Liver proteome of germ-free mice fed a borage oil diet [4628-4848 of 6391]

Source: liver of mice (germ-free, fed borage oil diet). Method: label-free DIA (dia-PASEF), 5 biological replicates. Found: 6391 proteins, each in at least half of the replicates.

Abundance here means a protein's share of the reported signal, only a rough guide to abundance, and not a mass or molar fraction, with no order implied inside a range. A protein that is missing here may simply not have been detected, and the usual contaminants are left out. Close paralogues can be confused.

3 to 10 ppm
Gene name,Accession,Name
Abcc9,P70170,ATP-binding cassette sub-family C member 9
Ablim1,Q8K4G5,Actin-binding LIM protein 1
Adck5,Q80V03,Uncharacterized aarF domain-containing protein kinase 5
Adnp,Q9Z103,Activity-dependent neuroprotector homeobox protein
Ahr,P30561,Aryl hydrocarbon receptor
Amfr,Q9R049,E3 ubiquitin-protein ligase AMFR
Anapc1,P53995,Anaphase-promoting complex subunit 1
Anapc4,Q91W96,Anaphase-promoting complex subunit 4
Ank3,G5E8K5,Ankyrin-3
Ankib1,Q6ZPS6,Ankyrin repeat and IBR domain-containing protein 1
Ap5b1,Q3TAP4,AP-5 complex subunit beta-1
Arfgap3,Q9D8S3,ADP-ribosylation factor GTPase-activating protein 3
Arid1a,A2BH40,AT-rich interactive domain-containing protein 1A
Arih1,Q9Z1K5,E3 ubiquitin-protein ligase ARIH1
Asns,Q61024,Asparagine synthetase [glutamine-hydrolyzing]
Atxn3,Q9CVD2,Ataxin-3
Bach1,P97302,Transcription regulator protein BACH1
Bop1,P97452,Ribosome biogenesis protein BOP1
Bysl,O54825,Bystin
C1qa,P98086,Complement C1q subcomponent subunit A
Ccdc134,Q8C7V8,Coiled-coil domain-containing protein 134
Ccdc97,Q9DBT3,Coiled-coil domain-containing protein 97
Cdh5,P55284,Cadherin-5
Cdk17,Q8K0D0,Cyclin-dependent kinase 17
Cdk18,Q04899,Cyclin-dependent kinase 18
Cdk9,Q99J95,Cyclin-dependent kinase 9
Clip2,Q9Z0H8,CAP-Gly domain-containing linker protein 2
Cog1,Q9Z160,Conserved oligomeric Golgi complex subunit 1
Coq4,Q8BGB8,"Ubiquinone biosynthesis protein COQ4 homolog, mitochondrial"
Ctu1,Q99J10,Cytoplasmic tRNA 2-thiolation protein 1
Cyhr1,Q9QXA1,Cysteine and histidine-rich protein 1
Cyria,Q8BHZ0,CYFIP-related Rac1 interactor A
Dalrd3,Q6PJN8,DALR anticodon-binding domain-containing protein 3
Dcp1a,Q91YD3,mRNA-decapping enzyme 1A
Derl1,Q99J56,Derlin-1
Dnajc9,Q91WN1,DnaJ homolog subfamily C member 9
Dock1,Q8BUR4,Dedicator of cytokinesis protein 1
Dolpp1,Q9JMF7,Dolichyldiphosphatase 1
Dtnb,O70585,Dystrobrevin beta
Dynlt1,P51807,Dynein light chain Tctex-type 1
Dysf,Q9ESD7,Dysferlin
Eif2b5,Q8CHW4,Translation initiation factor eIF2B subunit epsilon
Elac1,Q8VEB6,Zinc phosphodiesterase ELAC protein 1
Esf1,Q3V1V3,ESF1 homolog
Exoc1,Q8R3S6,Exocyst complex component 1
Exoc6b,A6H5Z3,Exocyst complex component 6B
Exoc8,Q6PGF7,Exocyst complex component 8
F13a1,Q8BH61,Coagulation factor XIII A chain
F8a1,Q00558,40-kDa huntingtin-associated protein
Fam120c,Q8C3F2,Constitutive coactivator of PPAR-gamma-like protein 2
Ferry3,Q91YN0,FERRY endosomal RAB5 effector complex subunit 3
Gdap2,Q9DBL2,Ganglioside-induced differentiation-associated protein 2
Ghr,P16882,Growth hormone receptor
Git2,Q9JLQ2,ARF GTPase-activating protein GIT2
Gls,D3Z7P3,"Glutaminase kidney isoform, mitochondrial"
Gorasp1,Q91X51,Golgi reassembly-stacking protein 1
Gpkow,Q56A08,G-patch domain and KOW motifs-containing protein
Grk2,Q99MK8,Beta-adrenergic receptor kinase 1
Gtf2a2,Q80ZM7,Transcription initiation factor IIA subunit 2
Gtf2h1,Q9DBA9,General transcription factor IIH subunit 1
Gxylt1,Q3UHH8,Glucoside xylosyltransferase 1
H1-2,P15864,Histone H1.2
H2-Aa,P14434,"H-2 class II histocompatibility antigen, A-B alpha chain"
Hcls1,P49710,Hematopoietic lineage cell-specific protein
Hip1,Q8VD75,Huntingtin-interacting protein 1
Hycc2,Q8C729,Hyccin 2
Il16,O54824,Pro-interleukin-16
Inpp5b,Q8K337,"Type II inositol 1,4,5-trisphosphate 5-phosphatase"
Inppl1,Q6P549,"Phosphatidylinositol 3,4,5-trisphosphate 5-phosphatase 2"
Insr,P15208,Insulin receptor
Ints14,Q8R3P6,Integrator complex subunit 14
Ints9,Q8K114,Integrator complex subunit 9
Iqsec1,Q8R0S2,IQ motif and SEC7 domain-containing protein 1
Irf5,P56477,Interferon regulatory factor 5
Irf6,P97431,Interferon regulatory factor 6
Irf9,Q61179,Interferon regulatory factor 9
Itgax,Q9QXH4,Integrin alpha-X
Jmjd1c,Q69ZK6,Probable JmjC domain-containing histone demethylation protein 2C
Kdm5c,P41230,Lysine-specific demethylase 5C
Keap1,Q9Z2X8,Kelch-like ECH-associated protein 1
Kif2a,P28740,Kinesin-like protein KIF2A
Lama5,Q61001,Laminin subunit alpha-5
Lifr,P42703,Leukemia inhibitory factor receptor
M6pr,P24668,Cation-dependent mannose-6-phosphate receptor
Maco1,Q7TQE6,Macoilin
Map3k20,Q9ESL4,Mitogen-activated protein kinase kinase kinase 20
Map3k5,O35099,Mitogen-activated protein kinase kinase kinase 5
Mapk12,O08911,Mitogen-activated protein kinase 12
Mapre2,Q8R001,Microtubule-associated protein RP/EB family member 2
Mbnl2,Q8C181,Muscleblind-like protein 2
Mettl1,Q9Z120,tRNA (guanine-N(7)-)-methyltransferase
Mettl21A,Q9CQL0,Protein N-lysine methyltransferase METTL21A
Mff,Q6PCP5,Mitochondrial fission factor
Mgat1,P27808,"Alpha-1,3-mannosyl-glycoprotein 2-beta-N-acetylglucosaminyltransferase"
Mgst3,Q9CPU4,"Glutathione S-transferase 3, mitochondrial"
Micall2,Q3TN34,MICAL-like protein 2
Mknk1,O08605,MAP kinase-interacting serine/threonine-protein kinase 1
Mob2,Q8VI63,MOB kinase activator 2
Mrm2,Q9CPY0,"rRNA methyltransferase 2, mitochondrial"
Mtmr6,Q8VE11,"Phosphatidylinositol-3,5-bisphosphate 3-phosphatase MTMR6"
Myd88,P22366,Myeloid differentiation primary response protein MyD88
Naa38,Q9D2U5,"N-alpha-acetyltransferase 38, NatC auxiliary subunit"
Ncf4,P97369,Neutrophil cytosol factor 4
Ncoa3,O09000,Nuclear receptor coactivator 3
Ndst1,Q3UHN9,Bifunctional heparan sulfate N-deacetylase/N-sulfotransferase 1
Nectin2,P32507,Nectin-2
Nenf,Q9CQ45,Neudesin
Nfkbib,Q60778,NF-kappa-B inhibitor beta
Nfx1,B1AY10,Transcriptional repressor NF-X1
Nfyc,P70353,Nuclear transcription factor Y subunit gamma
Nhej1,Q3KNJ2,Non-homologous end-joining factor 1
Nhsl1,Q8CAF4,NHS-like protein 1
Nme7,Q9QXL8,Nucleoside diphosphate kinase homolog 7
Nostrin,Q6WKZ7,Nostrin
Nsa2,Q9CR47,Ribosome biogenesis protein NSA2 homolog
Nt5dc3,Q3UHB1,5'-nucleotidase domain-containing protein 3
Nt5e,Q61503,5'-nucleotidase
Ntm,Q99PJ0,Neurotrimin
Nucks1,Q80XU3,Nuclear ubiquitous casein and cyclin-dependent kinase substrate 1
Nudt3,Q9JI46,Diphosphoinositol polyphosphate phosphohydrolase 1
Nup210,Q9QY81,Nuclear pore membrane glycoprotein 210
Oxa1l,Q8BGA9,Mitochondrial inner membrane protein OXA1L
P01636,P01636,Ig kappa chain V-V region MOPC 149
P01798,P01798,Ig heavy chain V-III region E109
P10404,P10404,MLV-related proviral Env polyprotein
Pan2,Q8BGF7,PAN2-PAN3 deadenylation complex catalytic subunit Pan2
Pank1,Q8K4K6,Pantothenate kinase 1
Pank3,Q8R2W9,Pantothenate kinase 3
Pdss2,Q33DR3,All trans-polyprenyl-diphosphate synthase PDSS2
Pex13,Q9D0K1,Peroxisomal membrane protein PEX13
Plcl2,Q8K394,Inactive phospholipase C-like protein 2
Polg,P54099,DNA polymerase subunit gamma-1
Polr2j,O08740,DNA-directed RNA polymerase II subunit RPB11
Postn,Q62009,Periostin
Ppm1l,Q8BHN0,Protein phosphatase 1L
Ppp1r3b,Q8C767,Protein phosphatase 1 regulatory subunit 3B
Ppp1r9b,Q6R891,Neurabin-2
Ppp3ca,P63328,Protein phosphatase 3 catalytic subunit alpha
Prkaa1,Q5EG47,5'-AMP-activated protein kinase catalytic subunit alpha-1
Prkca,P20444,Protein kinase C alpha type
Psmg3,Q9CZH3,Proteasome assembly chaperone 3
Pstk,Q8BP74,L-seryl-tRNA(Sec) kinase
Ptcd2,Q8R3K3,"Pentatricopeptide repeat-containing protein 2, mitochondrial"
Ptprc,P06800,Receptor-type tyrosine-protein phosphatase C
Pum2,Q80U58,Pumilio homolog 2
Pum3,Q8BKS9,Pumilio homolog 3
Pyroxd2,Q3U4I7,Pyridine nucleotide-disulfide oxidoreductase domain-containing protein 2
Rab23,P35288,Ras-related protein Rab-23
Rabepk,Q8VCH5,Rab9 effector protein with kelch motifs
Rbm27,Q5SFM8,RNA-binding protein 27
Rbm33,Q9CXK9,RNA-binding protein 33
Rbm45,Q8BHN5,RNA-binding protein 45
Rbpj,P31266,Recombining binding protein suppressor of hairless
Rcn3,Q8BH97,Reticulocalbin-3
Ripk1,Q60855,Receptor-interacting serine/threonine-protein kinase 1
Rnase1,P00683,Ribonuclease pancreatic
Rnf10,Q3UIW5,E3 ubiquitin-protein ligase RNF10
Rpp25l,Q99JH1,Ribonuclease P protein subunit p25-like protein
Rprd2,Q6NXI6,Regulation of nuclear pre-mRNA domain-containing protein 2
Samd4b,Q80XS6,Protein Smaug homolog 2
Samd9l,Q69Z37,Sterile alpha motif domain-containing protein 9-like
Sap30l,Q5SQF8,Histone deacetylase complex subunit SAP30L
Sccpdh,Q8R127,Saccharopine dehydrogenase-like oxidoreductase
Sdcbp,O08992,Syntenin-1
Sdhaf1,Q3U276,"Succinate dehydrogenase assembly factor 1, mitochondrial"
Selenoh,Q3UQA7,Selenoprotein H
Selenoi,Q80TA1,Ethanolaminephosphotransferase 1
Sharpin,Q91WA6,Sharpin
Sipa1,P46062,Signal-induced proliferation-associated protein 1
Slc12a7,Q9WVL3,Solute carrier family 12 member 7
Slc33a1,Q99J27,Acetyl-coenzyme A transporter 1
Slmap,Q3URD3,Sarcolemmal membrane-associated protein
Smarca2,Q6DIC0,SWI/SNF-related matrix-associated actin-dependent regulator of chromatin subfamily A member 2
Smg8,Q8VE18,Nonsense-mediated mRNA decay factor SMG8
Smg9,Q9DB90,Nonsense-mediated mRNA decay factor SMG9
Sms,P97355,Spermine synthase
Snrnp35,Q9D384,U11/U12 small nuclear ribonucleoprotein 35 kDa protein
Snx21,Q3UR97,Sorting nexin-21
Snx33,Q4VAA7,Sorting nexin-33
Soat1,Q61263,Sterol O-acyltransferase 1
Spats2,Q8K1N4,Spermatogenesis-associated serine-rich protein 2
St3gal3,P97325,"CMP-N-acetylneuraminate-beta-1,4-galactoside alpha-2,3-sialyltransferase"
Stk39,Q9Z1W9,STE20/SPS1-related proline-alanine-rich protein kinase
Ston1,Q8CDJ8,Stonin-1
Stx8,O88983,Syntaxin-8
Tacc1,Q6Y685,Transforming acidic coiled-coil-containing protein 1
Tle1,Q62440,Transducin-like enhancer protein 1
Tm9sf1,Q9DBU0,Transmembrane 9 superfamily member 1
Tmed3,Q78IS1,Transmembrane emp24 domain-containing protein 3
Tmem102,Q3UPR7,Transmembrane protein 102
Tnc,Q80YX1,Tenascin
Tomm20,Q9DCC8,Mitochondrial import receptor subunit TOM20 homolog
Traf2,P39429,TNF receptor-associated factor 2
Trappc5,Q9CQA1,Trafficking protein particle complex subunit 5
Trappc6b,Q9D289,Trafficking protein particle complex subunit 6B
Trim2,Q9ESN6,Tripartite motif-containing protein 2
Tsc22d1,P62500,TSC22 domain family protein 1
Tyw1,Q8BJM7,S-adenosyl-L-methionine-dependent tRNA 4-demethylwyosine synthase TYW1
Tyw3,Q8BSA9,tRNA wybutosine-synthesizing protein 3 homolog
Uckl1,Q91YL3,Uridine-cytidine kinase-like 1
Unk,Q8BL48,RING finger protein unkempt homolog
Uri1,Q3TLD5,Unconventional prefoldin RPB5 interactor
Usp25,P57080,Ubiquitin carboxyl-terminal hydrolase 25
Vhl,P40338,von Hippel-Lindau disease tumor suppressor
Vps37c,Q8R105,Vacuolar protein sorting-associated protein 37C
Vps39,Q8R5L3,Vam6/Vps39-like protein
Wdr18,Q4VBE8,WD repeat-containing protein 18
Wdr6,Q99ME2,tRNA (34-2'-O)-methyltransferase regulator WDR6
Wdr89,Q9D0R9,WD repeat-containing protein 89
Wdr91,Q7TMQ7,WD repeat-containing protein 91
Wdsub1,Q9D0I6,"WD repeat, SAM and U-box domain-containing protein 1"
Wwox,Q91WL8,WW domain-containing oxidoreductase
Xpo5,Q924C1,Exportin-5
Yeats4,Q9CR11,YEATS domain-containing protein 4
Yif1a,Q91XB7,Protein YIF1A
Yipf5,Q9EQQ2,Protein YIPF5
Zhx1,P70121,Zinc fingers and homeoboxes protein 1
Znf326,O88291,DBIRD complex subunit ZNF326
Znf706,Q9D115,Zinc finger protein 706
Znf830,Q8R1N0,Zinc finger protein 830
Zswim8,Q3UHH1,Zinc finger SWIM domain-containing protein 8